## FMN1 – Riboflavin kinase, Saccharomyces cerevisiae

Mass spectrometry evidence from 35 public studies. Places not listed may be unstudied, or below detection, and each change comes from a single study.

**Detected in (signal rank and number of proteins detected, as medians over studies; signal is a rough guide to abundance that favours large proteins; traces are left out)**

- cultured cells | rank 2100 of 3900 (28 studies, middle half 1800 to 2300)

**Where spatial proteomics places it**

- cytosol (UniProt gives microsome and mitochondrion) | yeast cells

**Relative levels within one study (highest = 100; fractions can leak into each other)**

- fractions of cultured cells: ER membranes, Rtn1 immunoisolation 100, carbonate-washed membranes 24, crude membranes 10, whole 8

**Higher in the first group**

- tunicamycin (4 h) vs untreated — wild-type Saccharomyces cerevisiae cells grown in SCD medium — 2x (n=4)
- heat stress 37 °C for 30 min vs 25 °C, both with bortezomib — Saccharomyces cerevisiae cells in culture, treated with bortezomib — 1.7x (n=3)
- 2 ug/ml tunicamycin (3 h) vs untreated — whole-cell homogenate of Saccharomyces cerevisiae (strain SSY122) cells grown in SCD medium — 2.7x (n=3)
- prior heat shock vs no heat shock, 20 h glucose starvation with antimycin A — haploid Saccharomyces cerevisiae cells grown in SCD medium — 1.5x (n=4)
- 37 °C vs 23 °C in wild type — mitochondria isolated from Saccharomyces cerevisiae YPH499 cells — 2.2x (n=4)

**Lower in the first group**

- two-compartment scale-down system with glucose gradients vs single well-mixed chemostat — glucose-limited chemostat cultures of Saccharomyces cerevisiae CEN.PK113-7D — 2.1x (n=18)
- Zeocin vs untreated, in wild-type cells — chromatin fraction of alpha-factor G1-arrested Saccharomyces cerevisiae cells — 1.5x (n=3)

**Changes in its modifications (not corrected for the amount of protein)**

- Y147 phosphorylation (Q03778): 8 days of starvation vs exponential growth, both untreated — Saccharomyces cerevisiae cells grown in SD medium — 24x higher (n=3)
- Y147 phosphorylation (Q03778): heat shock vs exponential growth, both untreated — Saccharomyces cerevisiae cells grown in SD medium — 5.1x higher (n=3)